# Pseudomonas aeruginosa PA5270 Solute-binding protein family 3/N-terminal domain-containing protein [Q9HTT0]

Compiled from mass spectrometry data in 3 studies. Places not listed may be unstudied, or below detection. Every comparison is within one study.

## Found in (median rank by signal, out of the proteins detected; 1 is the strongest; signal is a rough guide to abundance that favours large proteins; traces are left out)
cultured cells (Pseudomonas aeruginosa with Pseudomonas phage WCHPA-P1) | rank 2200 of 3400 (1 study)
cultured cells | rank 2600 of 3800 (1 study)

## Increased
Pseudomonas aeruginosa cultured in LB medium to early stationary phase; oxaborole-resistant mutant 5 vs wild type: 1.8-fold (n=4)
Pseudomonas aeruginosa cultured in LB medium to early stationary phase; oxaborole-resistant mutant 7 vs wild type: 2.1-fold (n=4)
Pseudomonas aeruginosa cultured in LB medium to early stationary phase; oxaborole-resistant mutant 10 vs wild type: 1.7-fold (n=4)
Pseudomonas aeruginosa cultured in LB medium to early stationary phase; oxaborole-resistant mutant 11 vs wild type: 2.7-fold (n=4)